Title: PE 22:3_22:6

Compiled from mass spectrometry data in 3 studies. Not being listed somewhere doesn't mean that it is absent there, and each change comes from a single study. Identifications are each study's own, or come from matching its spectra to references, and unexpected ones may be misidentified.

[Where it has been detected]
* skeletal muscle (Danio rerio) — 1 study
* skeletal muscle (Mus musculus) — 1 study
* retina (Mus musculus) — 1 study

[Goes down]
* Fads2 knockout vs wild type, in skeletal muscle of 8-10 week old male C57BL/6J mice: 3.7× (n=3)